== Rattus norvegicus Lilrb3l, Leukocyte immunoglobulin-like receptor subfamily B member 3-like ==

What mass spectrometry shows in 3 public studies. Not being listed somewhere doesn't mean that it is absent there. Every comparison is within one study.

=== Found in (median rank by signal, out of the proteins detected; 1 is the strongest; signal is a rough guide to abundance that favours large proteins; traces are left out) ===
- heart ventricle	#630 of 2100 (1 study)
- NR8383 cells	#3800 of 6000 (1 study)

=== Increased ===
- lung tissue of rats; 3 h after oleic acid vs before treatment: 3.8x (n=3)
- lung tissue of rats; 6 h after oleic acid vs before treatment: 3.8x (n=3)